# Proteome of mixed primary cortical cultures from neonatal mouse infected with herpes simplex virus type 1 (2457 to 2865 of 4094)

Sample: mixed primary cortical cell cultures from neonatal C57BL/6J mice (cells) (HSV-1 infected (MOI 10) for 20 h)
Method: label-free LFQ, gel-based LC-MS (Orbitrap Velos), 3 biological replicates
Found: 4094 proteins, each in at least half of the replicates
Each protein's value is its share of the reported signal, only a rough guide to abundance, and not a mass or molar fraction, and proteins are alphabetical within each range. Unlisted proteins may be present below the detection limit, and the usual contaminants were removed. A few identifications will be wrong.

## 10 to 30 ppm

| gene name | accession | protein |
| --- | --- | --- |
| Abcf2 | Q99LE6 | ATP-binding cassette sub-family F member 2 |
| Abhd4 | Q8VD66 | (Lyso)-N-acylphosphatidylethanolamine lipase |
| Abr | Q5SSL4 | Active breakpoint cluster region-related protein |
| Abraxas2 | Q3TCJ1 | BRISC complex subunit Abraxas 2 |
| Acsl1 | P41216 | Long-chain-fatty-acid--CoA ligase 1 |
| Actl6b | Q99MR0 | Actin-like protein 6B |
| Adissp | Q9D1K7 | Adipose-secreted signaling protein |
| Ago2 | Q8CJG0 | Protein argonaute-2 |
| Akap5 | D3YVF0 | A-kinase anchor protein 5 |
| Akap9 | Q70FJ1 | A-kinase anchor protein 9 |
| Akr1c14 | Q91WT7 | 3-alpha-hydroxysteroid dehydrogenase type 1 |
| Ankrd28 | Q505D1 | Serine/threonine-protein phosphatase 6 regulatory ankyrin repeat subunit A |
| Ap3s1 | Q9DCR2 | AP-3 complex subunit sigma-1 |
| Aqp4 | P55088 | Aquaporin-4 |
| Arih1 | Q9Z1K5 | E3 ubiquitin-protein ligase ARIH1 |
| Atcay | Q8BHE3 | Caytaxin |
| Atl3 | Q91YH5 | Atlastin-3 |
| Atxn2 | O70305 | Ataxin-2 |
| B2m | P01887 | Beta-2-microglobulin |
| B3galt6 | Q91Z92 | Beta-1,3-galactosyltransferase 6 |
| Bag3 | Q9JLV1 | BAG family molecular chaperone regulator 3 |
| Bag5 | Q8CI32 | BAG family molecular chaperone regulator 5 |
| Baiap2 | Q8BKX1 | BAR/IMD domain-containing adapter protein 2 |
| Bckdha | P50136 | 2-oxoisovalerate dehydrogenase subunit alpha, mitochondrial |
| Cadm3 | Q99N28 | Cell adhesion molecule 3 |
| Camk2a | P11798 | Calcium/calmodulin-dependent protein kinase type II subunit alpha |
| Camlg | P49070 | Guided entry of tail-anchored proteins factor CAMLG |
| Cbl | P22682 | E3 ubiquitin-protein ligase CBL |
| Ccdc90b | Q8C3X2 | Coiled-coil domain-containing protein 90B, mitochondrial |
| Cdc73 | Q8JZM7 | Parafibromin |
| Cdk4 | P30285 | Cyclin-dependent kinase 4 |
| Cdkn2aip | Q8BI72 | CDKN2A-interacting protein |
| Celf1 | P28659 | CUGBP Elav-like family member 1 |
| Chid1 | Q922Q9 | Chitinase domain-containing protein 1 |
| Chmp1b2/Chmp1b1 | Q9CQD4 | Charged multivesicular body protein 1B2 |
| Chn1 | Q91V57 | N-chimaerin |
| Ciao1 | Q99KN2 | Probable cytosolic iron-sulfur protein assembly protein CIAO1 |
| Clint1 | Q99KN9 | Clathrin interactor 1 |
| Clvs1 | Q9D4C9 | Clavesin-1 |
| Cmtr1 | Q9DBC3 | Cap-specific mRNA (nucleoside-2'-O-)-methyltransferase 1 |
| Commd10 | Q8JZY2 | COMM domain-containing protein 10 |
| Cpsf3 | Q9QXK7 | Cleavage and polyadenylation specificity factor subunit 3 |
| Csad | Q9DBE0 | Cysteine sulfinic acid decarboxylase |
| Cst3 | P21460 | Cystatin-C |
| Cttnbp2nl | Q99LJ0 | CTTNBP2 N-terminal-like protein |
| Dcxr | Q91X52 | L-xylulose reductase |
| Ddx39a | Q8VDW0 | ATP-dependent RNA helicase DDX39A |
| Dhx30 | Q99PU8 | ATP-dependent RNA helicase DHX30 |
| Dip2c | B7ZMZ7 | Dip2c protein |
| Dkc1 | Q9ESX5 | H/ACA ribonucleoprotein complex subunit DKC1 |
| Dnaaf5 | B9EJR8 | Dynein axonemal assembly factor 5 |
| Dnajb4 | Q9D832 | DnaJ homolog subfamily B member 4 |
| Dnm3 | Q8BZ98 | Dynamin-3 |
| Dock1 | Q8BUR4 | Dedicator of cytokinesis protein 1 |
| Dpp8 | Q80YA7 | Dipeptidyl peptidase 8 |
| Dsp | E9Q557 | Desmoplakin |
| Dusp3 | Q9D7X3 | Dual specificity protein phosphatase 3 |
| Dysf | Q9ESD7 | Dysferlin |
| Ecpas | Q6PDI5 | Proteasome adapter and scaffold protein ECM29 |
| Eif2b1 | Q99LC8 | Translation initiation factor eIF2B subunit alpha |
| Eif4e | P63073 | Eukaryotic translation initiation factor 4E |
| Emc4 | Q9CZX9 | ER membrane protein complex subunit 4 |
| Emc6 | Q9CQW0 | ER membrane protein complex subunit 6 |
| Eml2 | Q7TNG5 | Echinoderm microtubule-associated protein-like 2 |
| Erlin1 | Q91X78 | Erlin-1 |
| Exoc8 | Q6PGF7 | Exocyst complex component 8 |
| Exosc4 | Q921I9 | Exosome complex component RRP41 |
| Exosc5 | Q9CRA8 | Exosome complex component RRP46 |
| Exosc6 | Q8BTW3 | Exosome complex component MTR3 |
| Exosc7 | Q9D0M0 | Exosome complex exonuclease RRP42 |
| Fads2 | Q9Z0R9 | Acyl-CoA 6-desaturase |
| Fam114a2 | Q8VE88 | Protein FAM114A2 |
| Fam50a | Q9WV03 | Protein FAM50A |
| Fat4 | Q2PZL6 | Protocadherin Fat 4 |
| Fkbp15 | Q6P9Q6 | FK506-binding protein 15 |
| Fkbp8 | O35465 | Peptidyl-prolyl cis-trans isomerase FKBP8 |
| Fmr1 | P35922 | Fragile X messenger ribonucleoprotein 1 |
| Fn3krp | Q8K274 | Ketosamine-3-kinase |
| Fntb | Q8K2I1 | Protein farnesyltransferase subunit beta |
| Fsd1 | Q7TPM6 | Fibronectin type III and SPRY domain-containing protein 1 |
| Fto | Q8BGW1 | Alpha-ketoglutarate-dependent dioxygenase FTO |
| Fubp3 | A2AJ72 | Far upstream element (FUSE) binding protein 3 |
| Fxn | O35943 | Frataxin, mitochondrial |
| Fxr2 | Q6P5B5 | FMR1 autosomal homolog 2 |
| Gar1 | Q9CY66 | H/ACA ribonucleoprotein complex subunit 1 |
| Gatad2b | Q8VHR5 | Transcriptional repressor p66-beta |
| Gbp7 | Q91Z40 | Guanylate-binding protein 7 |
| Git1 | Q68FF6 | ARF GTPase-activating protein GIT1 |
| Gmppa | Q922H4 | Mannose-1-phosphate guanylyltransferase regulatory subunit alpha |
| Gng5 | Q80SZ7 | Guanine nucleotide-binding protein G(I)/G(S)/G(O) subunit gamma-5 |
| Gnl1 | P36916 | Guanine nucleotide-binding protein-like 1 |
| Gnpda2 | Q9CRC9 | Glucosamine-6-phosphate deaminase 2 |
| Gnptab | Q69ZN6 | N-acetylglucosamine-1-phosphotransferase subunits alpha/beta |
| Gosr2 | O35166 | Golgi SNAP receptor complex member 2 |
| Gpaa1 | Q9WTK3 | GPI-anchor transamidase component GPAA1 |
| Gpx8 | Q9D7B7 | Probable glutathione peroxidase 8 |
| Gys1 | Q9Z1E4 | Glycogen [starch] synthase, muscle |
| Hat1 | Q8BY71 | Histone acetyltransferase type B catalytic subunit |
| Herc1 | E9PZP8 | HECT-type E3 ubiquitin transferase |
| Hpca | P84075 | Neuron-specific calcium-binding protein hippocalcin |
| Ift25 | Q9D6H2 | Intraflagellar transport protein 25 homolog |
| Iglon5 | Q8HW98 | IgLON family member 5 |
| Ilk | O55222 | Scaffold protein ILK |
| Impact | O55091 | Protein IMPACT |
| Ints3 | Q7TPD0 | Integrator complex subunit 3 |
| Irf2bpl | Q8K3X4 | Probable E3 ubiquitin-protein ligase IRF2BPL |
| Itga5 | P11688 | Integrin alpha-5 |
| Itpr1 | P11881 | Inositol 1,4,5-trisphosphate-gated calcium channel ITPR1 |
| Kdm1a | Q6ZQ88 | Lysine-specific histone demethylase 1A |
| Kif1a | P33173 | Kinesin-like protein KIF1A |
| Kifbp | Q6ZPU9 | KIF-binding protein |
| Kyat3 | Q71RI9 | Kynurenine--oxoglutarate transaminase 3 |
| Lactb | Q9EP89 | Serine beta-lactamase-like protein LACTB, mitochondrial |
| Lig3 | P97386 | DNA ligase 3 |
| Lonp2 | Q9DBN5 | Lon protease homolog 2, peroxisomal |
| Lrrc4b | P0C192 | Leucine-rich repeat-containing protein 4B |
| Lrrc8a | Q80WG5 | Volume-regulated anion channel subunit LRRC8A |
| Man1a2 | P39098 | Mannosyl-oligosaccharide 1,2-alpha-mannosidase IB |
| Mbd3 | Q9Z2D8 | Methyl-CpG-binding domain protein 3 |
| Mettl26 | Q9DCS2 | Methyltransferase-like 26 |
| Mmgt1 | Q8K273 | ER membrane protein complex subunit 5 |
| Mms19 | Q9D071 | MMS19 nucleotide excision repair protein homolog |
| Mrpl38 | Q8K2M0 | Large ribosomal subunit protein mL38 |
| Mrpl4 | Q9DCU6 | Large ribosomal subunit protein uL4m |
| Mrpl40 | Q9Z2Q5 | Large ribosomal subunit protein mL40 |
| Mrpl45 | Q9D0Q7 | Large ribosomal subunit protein mL45 |
| Mrpl49 | Q9CQ40 | Large ribosomal subunit protein mL49 |
| Mrpl9 | Q99N94 | Large ribosomal subunit protein bL9m |
| Mrps10 | Q80ZK0 | Small ribosomal subunit protein uS10m |
| Mrps28 | Q9CY16 | Small ribosomal subunit protein bS1m |
| Mrps30 | Q9D0G0 | Large ribosomal subunit protein mL65 |
| Mrps7 | Q80X85 | Small ribosomal subunit protein uS7m |
| Mtarc2 | Q922Q1 | Mitochondrial amidoxime reducing component 2 |
| Mvp | Q9EQK5 | Major vault protein |
| Myof | Q69ZN7 | Myoferlin |
| Naaa | Q9D7V9 | N-acylethanolamine-hydrolyzing acid amidase |
| Ndel1 | Q9ERR1 | Nuclear distribution protein nudE-like 1 |
| Ndufa7 | Q9Z1P6 | NADH dehydrogenase [ubiquinone] 1 alpha subcomplex subunit 7 |
| Nectin2 | P32507 | Nectin-2 |
| Nek9 | Q8K1R7 | Serine/threonine-protein kinase Nek9 |
| Nfs1 | Q9Z1J3 | Cysteine desulfurase |
| Nme3 | Q9WV85 | Nucleoside diphosphate kinase 3 |
| Nucks1 | Q80XU3 | Nuclear ubiquitous casein and cyclin-dependent kinase substrate 1 |
| Nudcd1 | Q6PIP5 | NudC domain-containing protein 1 |
| Nup43 | P59235 | Nucleoporin Nup43 |
| Nup85 | Q8R480 | Nuclear pore complex protein Nup85 |
| Oxnad1 | Q8VE38 | Oxidoreductase NAD-binding domain-containing protein 1 |
| P4ha1 | Q60715 | Prolyl 4-hydroxylase subunit alpha-1 |
| Pacs1 | Q8K212 | Phosphofurin acidic cluster sorting protein 1 |
| Palm | Q9Z0P4 | Paralemmin-1 |
| Papola | Q61183 | Poly(A) polymerase alpha |
| Parp3 | Q3ULW8 | Protein mono-ADP-ribosyltransferase PARP3 |
| Pbrm1 | Q8BSQ9 | Protein polybromo-1 |
| Pbx1 | P41778 | Pre-B-cell leukemia transcription factor 1 |
| Pde2a | Q922S4 | cGMP-dependent 3',5'-cyclic phosphodiesterase |
| Pdlim1 | O70400 | PDZ and LIM domain protein 1 |
| Pdpr | Q7TSQ8 | Pyruvate dehydrogenase phosphatase regulatory subunit, mitochondrial |
| Pex14 | Q9R0A0 | Peroxisomal membrane protein PEX14 |
| Pgpep1 | Q9ESW8 | Pyroglutamyl-peptidase 1 |
| Phf2 | Q9WTU0 | Lysine-specific demethylase PHF2 |
| Pigk | Q9CXY9 | GPI-anchor transamidase |
| Plcb3 | P51432 | 1-phosphatidylinositol 4,5-bisphosphate phosphodiesterase beta-3 |
| Plch1 | Q4KWH5 | 1-phosphatidylinositol 4,5-bisphosphate phosphodiesterase eta-1 |
| Plod3 | Q9R0E1 | Multifunctional procollagen lysine hydroxylase and glycosyltransferase LH3 |
| Plxna4 | Q80UG2 | Plexin-A4 |
| Pogz | Q8BZH4 | Pogo transposable element with ZNF domain |
| Polr2j | O08740 | DNA-directed RNA polymerase II subunit RPB11 |
| Ppm1e | Q80TL0 | Protein phosphatase 1E |
| Ppp2r5b | Q6PD28 | Serine/threonine-protein phosphatase 2A 56 kDa regulatory subunit beta isoform |
| Ppp4r1 | Q8K2V1 | Serine/threonine-protein phosphatase 4 regulatory subunit 1 |
| Prpf38a | Q4FK66 | Pre-mRNA-splicing factor 38A |
| Prrc1 | Q3UPH1 | Protein PRRC1 |
| Psmd10 | Q9Z2X2 | 26S proteasome non-ATPase regulatory subunit 10 |
| Psme4 | Q5SSW2 | Proteasome activator complex subunit 4 |
| Ptgr3 | Q8BGC4 | Prostaglandin reductase-3 |
| Ptprk | P35822 | Receptor-type tyrosine-protein phosphatase kappa |
| Ptrhd1 | D3Z4S3 | Putative peptidyl-tRNA hydrolase PTRHD1 |
| Rad21 | Q61550 | Double-strand-break repair protein rad21 homolog |
| Rad50 | P70388 | DNA repair protein RAD50 |
| Rap1gap | A2ALS5 | Rap1 GTPase-activating protein 1 |
| Rbm26 | Q6NZN0 | RNA-binding protein 26 |
| Rdh14 | Q9ERI6 | Retinol dehydrogenase 14 |
| Rfx3 | P48381 | Transcription factor RFX3 |
| Ric8a | Q3TIR3 | Chaperone Ric-8A |
| Rnf13 | O54965 | E3 ubiquitin-protein ligase RNF13 |
| Rnf14 | Q9JI90 | E3 ubiquitin-protein ligase RNF14 |
| Rnf213 | E9Q555 | E3 ubiquitin-protein ligase RNF213 |
| Rpap3 | Q9D706 | RNA polymerase II-associated protein 3 |
| Sarm1 | Q6PDS3 | NAD(+) hydrolase SARM1 |
| Sdhc | Q9CZB0 | Succinate dehydrogenase cytochrome b560 subunit, mitochondrial |
| Sec11c | Q9D8V7 | Signal peptidase complex catalytic subunit SEC11C |
| Sec24b | Q80ZX0 | SEC24 homolog B, COPII coat complex component |
| Sec61b | Q9CQS8 | Protein transport protein Sec61 subunit beta |
| Sec62 | Q8BU14 | Translocation protein SEC62 |
| Serpini1 | O35684 | Neuroserpin |
| Sestd1 | Q80UK0 | SEC14 domain and spectrin repeat-containing protein 1 |
| Sfr1 | Q8BP27 | Swi5-dependent recombination DNA repair protein 1 homolog |
| Sigmar1 | O55242 | Sigma non-opioid intracellular receptor 1 |
| Skic3 | F8VPK0 | Superkiller complex protein 3 |
| Slc30a7 | Q9JKN1 | Zinc transporter 7 |
| Smchd1 | Q6P5D8 | Structural maintenance of chromosomes flexible hinge domain-containing protein 1 |
| Smdt1 | Q9DB10 | Essential MCU regulator, mitochondrial |
| Smpd1 | Q04519 | Sphingomyelin phosphodiesterase |
| Smpd2 | O70572 | Sphingomyelin phosphodiesterase 2 |
| Smpdl3a | P70158 | Cyclic GMP-AMP phosphodiesterase SMPDL3A |
| Snapin | Q9Z266 | SNARE-associated protein Snapin |
| Snx4 | Q91YJ2 | Sorting nexin-4 |
| Sorcs2 | Q9EPR5 | VPS10 domain-containing receptor SorCS2 |
| Spen | Q62504 | Msx2-interacting protein |
| Stambp | Q9CQ26 | STAM-binding protein |
| Stard5 | Q9EPQ7 | StAR-related lipid transfer protein 5 |
| Stk3 | Q9JI10 | Serine/threonine-protein kinase 3 |
| Stk4 | Q9JI11 | Serine/threonine-protein kinase 4 |
| Stn1 | Q8K2X3 | CST complex subunit STN1 |
| Strip1 | Q8C079 | Striatin-interacting protein 1 |
| Strn | O55106 | Striatin |
| Stx1a | O35526 | Syntaxin-1A |
| Stx5 | Q8K1E0 | Syntaxin-5 |
| Sumo1 | P63166 | Small ubiquitin-related modifier 1 |
| Sympk | Q80X82 | Symplekin |
| Synj1 | Q8CHC4 | Synaptojanin-1 |
| Synj2bp | Q9D6K5 | Synaptojanin-2-binding protein |
| Taok1 | Q5F2E8 | Serine/threonine-protein kinase TAO1 |
| Tars2 | Q3UQ84 | Threonine--tRNA ligase, mitochondrial |
| Tbc1d13 | Q8R3D1 | TBC1 domain family member 13 |
| Tbc1d17 | Q8BYH7 | TBC1 domain family member 17 |
| Tbce | Q8CIV8 | Tubulin-specific chaperone E |
| Tbl1x | Q9QXE7 | F-box-like/WD repeat-containing protein TBL1X |
| Tcf20 | Q9EPQ8 | Transcription factor 20 |
| Tdp1 | Q8BJ37 | Tyrosyl-DNA phosphodiesterase 1 |
| Tdrkh | Q80VL1 | Tudor and KH domain-containing protein |
| Timm22 | Q9CQ85 | Mitochondrial import inner membrane translocase subunit Tim22 |
| Tmem11 | Q8BK08 | Transmembrane protein 11, mitochondrial |
| Tmem201 | A2A8U2 | Transmembrane protein 201 |
| Tmod3 | Q9JHJ0 | Tropomodulin-3 |
| Tmx2 | Q9D710 | Thioredoxin-related transmembrane protein 2 |
| Tnpo2 | Q99LG2 | Transportin-2 |
| Tns3 | Q5SSZ5 | Tensin-3 |
| Trip12 | G5E870 | E3 ubiquitin-protein ligase TRIP12 |
| Tspan6 | O70401 | Tetraspanin-6 |
| Tuba4a | P68368 | Tubulin alpha-4A chain |
| Tubg2/Tubg1 | Q8VCK3 | Tubulin gamma-2 chain |
| Txlna | Q6PAM1 | Alpha-taxilin |
| Txndc9 | Q9CQ79 | Thioredoxin domain-containing protein 9 |
| Ubap2l | Q80X50 | Ubiquitin-associated protein 2-like |
| Ubfd1 | Q78JW9 | Ubiquitin domain-containing protein UBFD1 |
| Ublcp1 | Q8BGR9 | Ubiquitin-like domain-containing CTD phosphatase 1 |
| Ubr5 | Q80TP3 | E3 ubiquitin-protein ligase UBR5 |
| Usp10 | P52479 | Ubiquitin carboxyl-terminal hydrolase 10 |
| Utrn | E9Q6R7 | Utrophin |
| Virma | A2AIV2 | Protein virilizer homolog |
| Vps18 | Q8R307 | Vacuolar protein sorting-associated protein 18 homolog |
| Vps4b | P46467 | Vacuolar protein sorting-associated protein 4B |
| Vps50 | Q8CI71 | Syndetin |
| Wbp11 | Q923D5 | WW domain-binding protein 11 |
| Xpnpep3 | B7ZMP1 | Xaa-Pro aminopeptidase 3 |
| Zc3h18 | Q0P678 | Zinc finger CCCH domain-containing protein 18 |
| Zmpste24 | Q80W54 | CAAX prenyl protease 1 homolog |
| Znf512 | Q69Z99 | Zinc finger protein 512 |

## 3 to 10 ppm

| gene | protein id | name |
| --- | --- | --- |
| 2410002F23Rik | Q3TE80 | RIKEN cDNA 2410002F23 gene |
| Adi1 | Q99JT9 | Acireductone dioxygenase |
| Ak4 | Q9WUR9 | Adenylate kinase 4, mitochondrial |
| Amacr | O09174 | Alpha-methylacyl-CoA racemase |
| Ankhd1 | E9Q1M6 | Ankyrin repeat and KH domain containing 1 |
| Anxa1 | P10107 | Annexin A1 |
| App | P12023 | Amyloid-beta precursor protein |
| Armc1 | Q9D7A8 | Armadillo repeat-containing protein 1 |
| Armc6 | Q8BNU0 | Armadillo repeat-containing protein 6 |
| Asap2 | Q7SIG6 | Arf-GAP with SH3 domain, ANK repeat and PH domain-containing protein 2 |
| Atp13a1 | Q9EPE9 | Endoplasmic reticulum transmembrane helix translocase |
| Atp1b3 | P97370 | Sodium/potassium-transporting ATPase subunit beta-3 |
| Atp6v0a2 | P15920 | V-type proton ATPase 116 kDa subunit a 2 |
| Bcat2 | O35855 | Branched-chain-amino-acid aminotransferase, mitochondrial |
| Bcl2l1 | Q64373 | Bcl-2-like protein 1 |
| Brcc3 | P46737 | Lys-63-specific deubiquitinase BRCC36 |
| Brd2 | Q7JJ13 | Bromodomain-containing protein 2 |
| Casp7 | P97864 | Caspase-7 |
| Ccs | Q9WU84 | Copper chaperone for superoxide dismutase |
| Cfap300 | Q8CC70 | Cilia- and flagella-associated protein 300 |
| Chkb | O55229 | Choline/ethanolamine kinase |
| Chmp3 | Q9CQ10 | Charged multivesicular body protein 3 |
| Ciao2b | Q9D187 | Cytosolic iron-sulfur assembly component 2B |
| Cnpy3 | Q9DAU1 | Protein canopy homolog 3 |
| Crabp1 | P62965 | Cellular retinoic acid-binding protein 1 |
| Cryl1 | Q99KP3 | Lambda-crystallin homolog |
| Csl | Q80X68 | Citrate synthase |
| Csrp2 | P97314 | Cysteine and glycine-rich protein 2 |
| Ctps2 | P70303 | CTP synthase 2 |
| Cyb5r1 | Q9DB73 | NADH-cytochrome b5 reductase 1 |
| Dcaf8 | Q8N7N5 | DDB1- and CUL4-associated factor 8 |
| Dennd10 | Q9D8N2 | DENN domain-containing protein 10 |
| Dtna | Q9D2N4 | Dystrobrevin alpha |
| Ecsit | Q9QZH6 | Evolutionarily conserved signaling intermediate in Toll pathway, mitochondrial |
| Elmo2 | Q8BHL5 | Engulfment and cell motility protein 2 |
| Elp6 | Q8BK75 | Elongator complex protein 6 |
| Eps15 | P42567 | Epidermal growth factor receptor substrate 15 |
| Ergic3 | Q9CQE7 | Endoplasmic reticulum-Golgi intermediate compartment protein 3 |
| Evl | P70429 | Ena/VASP-like protein |
| Exosc8 | Q9D753 | Exosome complex component RRP43 |
| Fam20b | Q8VCS3 | Glycosaminoglycan xylosylkinase |
| Fam210a | Q8BGY7 | Protein FAM210A |
| Fen1 | P39749 | Flap endonuclease 1 |
| Fkbp9 | Q9Z247 | Peptidyl-prolyl cis-trans isomerase FKBP9 |
| Fmo1 | P50285 | Flavin-containing monooxygenase 1 |
| Folh1 | O35409 | Glutamate carboxypeptidase 2 |
| Gabarap | Q9DCD6 | Gamma-aminobutyric acid receptor-associated protein |
| Gamt | O35969 | Guanidinoacetate N-methyltransferase |
| Gid8 | Q9D7M1 | Glucose-induced degradation protein 8 homolog |
| Golga5 | Q9QYE6 | Golgin subfamily A member 5 |
| Gstk1 | Q9DCM2 | Glutathione S-transferase kappa 1 |
| Hdhd5 | Q91WM2 | Haloacid dehalogenase-like hydrolase domain-containing 5 |
| Hmox2 | O70252 | Heme oxygenase 2 |
| Ik | Q9Z1M8 | Protein Red |
| Kif21b | Q9QXL1 | Kinesin-like protein KIF21B |
| Kpna2 | P52293 | Importin subunit alpha-1 |
| Lactb2 | Q99KR3 | Endoribonuclease LACTB2 |
| Lpcat3 | Q91V01 | Lysophospholipid acyltransferase 5 |
| Lsm7 | Q9CQQ8 | U6 snRNA-associated Sm-like protein LSm7 |
| Map2k4 | P47809 | Dual specificity mitogen-activated protein kinase kinase 4 |
| Mapda | Q80SY6 | N6-Methyl-AMP deaminase |
| Mcrip1 | Q3UGS4 | Mapk-regulated corepressor-interacting protein 1 |
| Mef2c | Q8CFN5 | Myocyte-specific enhancer factor 2C |
| Mien1 | Q9CQ86 | Migration and invasion enhancer 1 |
| Mrps2 | Q924T2 | Small ribosomal subunit protein uS2m |
| Mrps25 | Q9D125 | Small ribosomal subunit protein mS25 |
| Mrps6 | P58064 | Small ribosomal subunit protein bS6m |
| Msh6 | P54276 | DNA mismatch repair protein Msh6 |
| Mt-Cyb | P00158 | Cytochrome b |
| Mthfd1l | Q3V3R1 | Monofunctional C1-tetrahydrofolate synthase, mitochondrial |
| Naa30 | Q8CES0 | N-alpha-acetyltransferase 30 |
| Nelfb | Q8C4Y3 | Negative elongation factor B |
| Nfasc | Q810U3 | Neurofascin |
| Npepl1 | Q6NSR8 | Probable aminopeptidase NPEPL1 |
| Npm3 | Q9CPP0 | Nucleoplasmin-3 |
| Ntmt1 | Q8R2U4 | N-terminal Xaa-Pro-Lys N-methyltransferase 1 |
| Nup98 | Q6PFD9 | Nuclear pore complex protein Nup98-Nup96 |
| Olfm1 | O88998 | Noelin |
| Osbpl2 | Q8BX94 | Oxysterol-binding protein-related protein 2 |
| Ostc | Q78XF5 | Oligosaccharyltransferase complex subunit OSTC |
| Pacsin1 | Q61644 | Protein kinase C and casein kinase substrate in neurons protein 1 |
| Paf1 | Q8K2T8 | RNA polymerase II-associated factor 1 homolog |
| Panx1 | Q9JIP4 | Pannexin-1 |
| Parn | Q8VDG3 | Poly(A)-specific ribonuclease PARN |
| Pck2 | Q8BH04 | Phosphoenolpyruvate carboxykinase [GTP], mitochondrial |
| Pds5a | Q6A026 | Sister chromatid cohesion protein PDS5 homolog A |
| Pithd1 | Q8BWR2 | PITH domain-containing protein 1 |
| Plscr3 | Q9JIZ9 | Phospholipid scramblase 3 |
| Plxna1 | P70206 | Plexin-A1 |
| Ppp1r9b | Q6R891 | Neurabin-2 |
| Prpf39 | Q8K2Z2 | Pre-mRNA-processing factor 39 |
| Psen1/Psen2 | P49769 | Presenilin-1 |
| Pten | O08586 | Phosphatidylinositol 3,4,5-trisphosphate 3-phosphatase and dual-specificity protein phosphatase PTEN |
| Ptk2 | P34152 | Focal adhesion kinase 1 |
| Ptpn9 | O35239 | Tyrosine-protein phosphatase non-receptor type 9 |
| Ptprz1 | B9EKR1 | Receptor-type tyrosine-protein phosphatase zeta |
| Qtrt1 | Q9JMA2 | Queuine tRNA-ribosyltransferase catalytic subunit 1 |
| Rab11fip5 | Q8R361 | Rab11 family-interacting protein 5 |
| Ralgapb | Q8BQZ4 | Ral GTPase-activating protein subunit beta |
| Ranbp9 | P69566 | Ran-binding protein 9 |
| Rbmx | Q9WV02 | RNA-binding motif protein, X chromosome |
| Rfc2 | Q9WUK4 | Replication factor C subunit 2 |
| Rhoc | Q62159 | Rho-related GTP-binding protein RhoC |
| Rmdn3 | Q3UJU9 | Regulator of microtubule dynamics protein 3 |
| Rnf2 | Q9CQJ4 | E3 ubiquitin-protein ligase RING2 |
| Rnf214 | Q8BFU3 | RING finger protein 214 |
| Rps6ka5 | Q8C050 | Ribosomal protein S6 kinase alpha-5 |
| Rrp1 | P56183 | Ribosomal RNA processing protein 1 homolog A |
| Rrp9 | Q91WM3 | U3 small nucleolar RNA-interacting protein 2 |
| Rsph4a | Q8BYM7 | Radial spoke head protein 4 homolog A |
| Sez6 | Q7TSK2 | Seizure protein 6 |
| Sh3pxd2b | A2AAY5 | SH3 and PX domain-containing protein 2B |
| Siae | P70665 | Sialate O-acetylesterase |
| Slc12a4 | Q9JIS8 | Solute carrier family 12 member 4 |
| Slc25a25 | A2ASZ8 | Mitochondrial adenyl nucleotide antiporter SLC25A25 |
| Slk | O54988 | STE20-like serine/threonine-protein kinase |
| Sltm | Q8CH25 | SAFB-like transcription modulator |
| Smarca2 | Q6DIC0 | SWI/SNF-related matrix-associated actin-dependent regulator of chromatin subfamily A member 2 |
| Snta1 | Q61234 | Alpha-1-syntrophin |
| Snx18 | Q91ZR2 | Sorting nexin-18 |
| Spag7 | Q7TNE3 | Sperm-associated antigen 7 |
| Spryd7 | Q3TFQ1 | SPRY domain-containing protein 7 |
| Sqor | Q9R112 | Sulfide:quinone oxidoreductase, mitochondrial |
| Srp19 | Q9D7A6 | Signal recognition particle 19 kDa protein |
| Stk24 | Q99KH8 | Serine/threonine-protein kinase 24 |
| Surf1 | P09925 | Surfeit locus protein 1 |
| Tab1 | Q8CF89 | TGF-beta-activated kinase 1 and MAP3K7-binding protein 1 |
| Tars3 | Q8BLY2 | Threonine--tRNA ligase 2, cytoplasmic |
| Tax1bp3 | Q9DBG9 | Tax1-binding protein 3 |
| Terf2 | O35144 | Telomeric repeat-binding factor 2 |
| Tiam2 | Q6ZPF3 | Rho guanine nucleotide exchange factor TIAM2 |
| Timm21 | Q8CCM6 | Mitochondrial import inner membrane translocase subunit Tim21 |
| Timm23 | Q9WTQ8 | Mitochondrial import inner membrane translocase subunit Tim23 |
| Tkfc | Q8VC30 | Triokinase/FMN cyclase |
| Tmem87a | Q8BXN9 | Transmembrane protein 87A |
| Tnfaip8 | Q921Z5 | Tumor necrosis factor alpha-induced protein 8 |
| Tpbg | Q9Z0L0 | Trophoblast glycoprotein |
| Ube2z | Q3UE37 | Ubiquitin-conjugating enzyme E2 Z |
| Ubxn1 | Q922Y1 | UBX domain-containing protein 1 |
| Ubxn7 | Q6P5G6 | UBX domain-containing protein 7 |
| Uros | P51163 | Uroporphyrinogen-III synthase |
| Vcam1 | P29533 | Vascular cell adhesion protein 1 |
| Vps16 | Q920Q4 | Vacuolar protein sorting-associated protein 16 homolog |
| Vps33a | Q9D2N9 | Vacuolar protein sorting-associated protein 33A |
| Vps36 | Q91XD6 | Vacuolar protein-sorting-associated protein 36 |
| Vps52 | Q8C754 | Vacuolar protein sorting-associated protein 52 homolog |
| Vwa8 | Q8CC88 | von Willebrand factor A domain-containing protein 8 |
| Wdr54 | Q9R0D8 | WD repeat-containing protein 54 |
| Xpot | Q9CRT8 | Exportin-T |
| Xrn1 | P97789 | 5'-3' exoribonuclease 1 |